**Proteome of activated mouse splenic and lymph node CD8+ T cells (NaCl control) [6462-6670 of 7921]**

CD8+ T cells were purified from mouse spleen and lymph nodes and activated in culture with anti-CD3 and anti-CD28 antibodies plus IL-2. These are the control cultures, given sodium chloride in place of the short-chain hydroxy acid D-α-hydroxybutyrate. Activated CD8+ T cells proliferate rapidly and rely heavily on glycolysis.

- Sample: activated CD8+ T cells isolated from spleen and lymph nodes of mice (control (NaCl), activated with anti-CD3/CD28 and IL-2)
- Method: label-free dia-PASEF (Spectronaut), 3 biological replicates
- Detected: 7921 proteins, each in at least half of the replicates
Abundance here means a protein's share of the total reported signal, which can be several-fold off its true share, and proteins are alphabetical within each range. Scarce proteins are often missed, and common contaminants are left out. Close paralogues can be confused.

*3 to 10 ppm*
gene	protein name
A0A125T906	IgE L chain kappa
Abhd17c	Alpha/beta hydrolase domain-containing protein 17C
Acad11	Acyl-CoA dehydrogenase family member 11
Acp5	Tartrate-resistant acid phosphatase type 5
Acsl6	Long-chain-fatty-acid--CoA ligase 6
Adnp2	Activity-dependent neuroprotector homeobox protein 2
Ak1	Adenylate kinase isoenzyme 1
Akr1b8	Aldose reductase-related protein 2
Alg8	Dolichyl pyrophosphate Glc1Man9GlcNAc2 alpha-1,3-glucosyltransferase
Alkbh7	Alpha-ketoglutarate-dependent dioxygenase alkB homolog 7, mitochondrial
Ankrd27	Ankyrin repeat domain-containing protein 27
Antkmt	Adenine nucleotide translocase lysine N-methyltransferase
Anxa1	Annexin A1
Ap5z1	AP-5 complex subunit zeta-1
Arl5b	ADP-ribosylation factor-like protein 5B
Armc7	Armadillo repeat-containing protein 7
Asnsd1	Asparagine synthetase domain-containing protein 1
Atp23	Mitochondrial inner membrane protease ATP23
Atxn7l2	Ataxin 7-like 2
Auh	Methylglutaconyl-CoA hydratase, mitochondrial
B3gat3	Galactosylgalactosylxylosylprotein 3-beta-glucuronosyltransferase 3
Batf3	Basic leucine zipper transcriptional factor ATF-like 3
Bloc1s6	Biogenesis of lysosome-related organelles complex 1 subunit 6
C2cd5	C2 domain-containing protein 5
C3	Complement C3
Card6	Caspase recruitment domain family, member 6
Ccdc66	Coiled-coil domain-containing protein 66
Ccdc85b	Coiled-coil domain-containing protein 85B
Cdc6	Cell division control protein 6 homolog
Cdkn1b	Cyclin-dependent kinase inhibitor 1B
Cdr2	Cerebellar degeneration-related protein 2
Cebpzos	Protein CEBPZOS
Cenpp	Centromere protein P
Cenpx	Centromere protein X
Cep120	Centrosomal protein of 120 kDa
Chchd7	Coiled-coil-helix-coiled-coil-helix domain-containing protein 7
Chmp2b	Charged multivesicular body protein 2b
Chpf	Chondroitin sulfate synthase 2
Cmip	C-Maf-inducing protein
Crim1	Cysteine-rich motor neuron 1 protein
Ctla2a	Protein CTLA-2-alpha
Ctnnb1	Catenin beta-1
D17H6S56E-5	Envelope protein
Dcaf12	DDB1- and CUL4-associated factor 12
Deaf1	Deformed epidermal autoregulatory factor 1 homolog
Dennd1b	DENN domain-containing protein 1B
Dennd6a	Protein DENND6A
Dhrsx	Polyprenol dehydrogenase
Dhx57	Putative ATP-dependent RNA helicase DHX57
Dipk2a	Divergent protein kinase domain 2A
Dnah6	Dynein, axonemal, heavy chain 6
Dock6	Dedicator of cytokinesis protein 6
Dock9	Dock9 protein
Dpp4	Dipeptidyl peptidase 4
E2f5	Transcription factor E2F5
Eeig1	Early estrogen-induced gene 1 protein
Ei24	Etoposide-induced protein 2.4
Elf4	ETS-related transcription factor Elf-4
Eng	Endoglin
Eola1	Protein EOLA1
Epha2	Ephrin type-A receptor 2
Fads1	Acyl-CoA (8-3)-desaturase
Fam104a	Family with sequence similarity 104, member A
Fam110a	Protein FAM110A
Fam133b	Protein FAM133B
Fam234a	Protein FAM234A
Fam3a	Protein FAM3A
Fam53b	Protein FAM53B
Fez2	Fasciculation and elongation protein zeta-2
Fhit	Bis(5'-adenosyl)-triphosphatase
Fig4	Polyphosphoinositide phosphatase
Glcci1	Glucocorticoid-induced transcript 1 protein
Gm11639	Predicted gene 11639
Gtdc1	tRNA-queuosine alpha-mannosyltransferase
Gtpbp8	GTP-binding protein 8
Gxylt1	Glucoside xylosyltransferase 1
H1-0	Histone H1.0
Haghl	Hydroxyacylglutathione hydrolase-like protein
Herc2	E3 ubiquitin-protein ligase HERC2
Hmgxb4	HMG box domain-containing 4
Icmt	Protein-S-isoprenylcysteine O-methyltransferase
Ift20	Intraflagellar transport protein 20 homolog
Igf1r	Insulin-like growth factor 1 receptor
Igfbp7	Insulin-like growth factor-binding protein 7
Ip6k1	Inositol hexakisphosphate kinase 1
Itm2c	Integral membrane protein 2C
Izumo1r	Sperm-egg fusion protein Juno
Josd1	Josephin-1
Kat5	Histone acetyltransferase KAT5
Kdm4b	Lysine-specific demethylase 4B
Kiaa0319l	Dyslexia-associated protein KIAA0319-like protein
Kiaa0513	Uncharacterized protein KIAA0513
Klhl12	Kelch-like protein 12
Klrd1	Natural killer cells antigen CD94
Klrk1	NKG2-D type II integral membrane protein
Kmt2a	Histone-lysine N-methyltransferase 2A
Kmt5c	Histone-lysine N-methyltransferase KMT5C
Letmd1	LETM1 domain-containing protein 1
Lhpp	Phospholysine phosphohistidine inorganic pyrophosphate phosphatase
Lrr1	Leucine-rich repeat protein 1
Lrrc1	Leucine-rich repeat-containing protein 1
Lrrc14	Leucine-rich repeat-containing protein 14
Lrrc8d	Volume-regulated anion channel subunit LRRC8D
Mafk	Transcription factor MafK
Maged1	Melanoma-associated antigen D1
Maged2	MAGE domain-containing protein
Map2k5	Dual specificity mitogen-activated protein kinase kinase 5
Map3k20	Mitogen-activated protein kinase kinase kinase 20
Map3k5	Mitogen-activated protein kinase kinase kinase 5
Melk	Maternal embryonic leucine zipper kinase
Mex3c	RNA-binding E3 ubiquitin-protein ligase MEX3C
Micall1	MICAL-like protein 1
Mlx	Max-like protein X
Mtch1	Mitochondrial carrier homolog 1
Mterf2	Transcription termination factor 2, mitochondrial
Mterf4	Transcription termination factor 4, mitochondrial
Mtnd5	NADH-ubiquinone oxidoreductase chain 5
Mtrf1l	Peptide chain release factor 1-like, mitochondrial
Mvk	Mevalonate kinase
Myo19	Unconventional myosin-XIX
Nbr1	Next to BRCA1 gene 1 protein
Nmes1	Normal mucosa of esophagus-specific gene 1 protein
Nptn	Neuroplastin
Nr4a1	Nuclear receptor subfamily 4 group A member 1
Nus1	Dehydrodolichyl diphosphate synthase complex subunit Nus1
Orai2	Protein orai-2
Oscp1	Protein OSCP1
P33monox	Putative monooxygenase p33MONOX
P3h1	Prolyl 3-hydroxylase 1
Parp8	Protein mono-ADP-ribosyltransferase PARP8
Phaf1	Phagosome assembly factor 1
Phospho2	Pyridoxal phosphate phosphatase PHOSPHO2
Pik3r5	Phosphoinositide 3-kinase regulatory subunit 5
Pikfyve	1-phosphatidylinositol 3-phosphate 5-kinase
Pld4	5'-3' exonuclease PLD4
Polh	DNA polymerase eta
Prkd3	Serine/threonine-protein kinase D3
Prkx	cAMP-dependent protein kinase catalytic subunit PRKX
Prr11	Proline-rich protein 11
Pstk	L-seryl-tRNA(Sec) kinase
Ptprj	Receptor-type tyrosine-protein phosphatase eta
Q6YIY0	Gag protein
Qsox2	Sulfhydryl oxidase 2
Rab2b	Ras-related protein Rab-2B
Rabl2	Rab-like protein 2A
Rbm43	RNA-binding protein 43
Rfwd3	E3 ubiquitin-protein ligase RFWD3
Rreb1	Ras-responsive element-binding protein 1
Saysd1	SAYSvFN domain-containing protein 1
Scaper	S phase cyclin A-associated protein in the ER
Sdf2	Stromal cell-derived factor 2
Sema7a	Semaphorin-7A
Setd1b	Histone-lysine N-methyltransferase SETD1B
Sgo2a	Shugoshin 2A
Sik1	Serine/threonine-protein kinase SIK1
Simc1	SUMO-interacting motif-containing protein 1
Slc19a2	Thiamine transporter 1
Slc25a16	Solute carrier family 25 member 16
Slc28a2	Sodium/nucleoside cotransporter 2
Slc35a4	Probable UDP-sugar transporter protein SLC35A4
Slc38a9	Neutral amino acid transporter 9
Slco3a1	Solute carrier organic anion transporter family member 3A1
Slf1	SMC5-SMC6 complex localization factor protein 1
Slfn5	Schlafen family member 5
Smpdl3a	Cyclic GMP-AMP phosphodiesterase SMPDL3A
Sorl1	Sortilin-related receptor
Spg11	Spatacsin
Sprtn	DNA-dependent metalloprotease SPRTN
St3gal4	CMP-N-acetylneuraminate-beta-galactosamide-alpha-2,3-sialyltransferase 4
Syne2	Nesprin-2
Tab3	TGF-beta-activated kinase 1 and MAP3K7-binding protein 3
Tbc1d14	TBC1 domain family member 14
Tbc1d8b	TBC1 domain family member 8B
Tbc1d9b	TBC1 domain family member 9B
Tbck	TBC domain-containing protein kinase-like protein
Tent4a	Terminal nucleotidyltransferase 4A
Tent5a	Terminal nucleotidyltransferase 5A
Tespa1	Protein TESPA1
Ticrr	Treslin
Tmem222	Transmembrane protein 222
Tmem237	Transmembrane protein 237
Tmem59	Transmembrane protein 59
Tmem9b	Transmembrane protein 9B
Trappc14	Trafficking protein particle complex subunit 14
Trdmt1	tRNA (cytosine(38)-C(5))-methyltransferase
Trim59	Tripartite motif-containing protein 59
Tspan13	Tetraspanin-13
Tspan14	Tetraspanin-14
Tstd2	Thiosulfate sulfurtransferase/rhodanese-like domain-containing protein 2
Tubgcp5	Gamma-tubulin complex component 5
Tubgcp6	Gamma-tubulin complex component 6
U2af1l4	Splicing factor U2AF 26 kDa subunit
Ube2j2	Ubiquitin-conjugating enzyme E2 J2
Ube2l6	Ubiquitin/ISG15-conjugating enzyme E2 L6
Ulk3	Serine/threonine-protein kinase ULK3
Utp14b	U3 small nucleolar RNA-associated protein 14 homolog B
Vezf1	Vascular endothelial zinc finger 1
Wwox	WW domain-containing oxidoreductase
Yju2b	Probable splicing factor YJU2B
Yod1	Ubiquitin thioesterase OTU1
Zbtb2	Zinc finger and BTB domain-containing protein 2
Zc3h12d	Probable ribonuclease ZC3H12D
Zc3h3	Zinc finger CCCH domain-containing protein 3
Zfand1	AN1-type zinc finger protein 1
Zfp84	Uncharacterized protein
Znf335	Zinc finger protein 335
Znf410	Zinc finger protein 410
Znf687	Zinc finger protein 687
Zswim8	Zinc finger SWIM domain-containing protein 8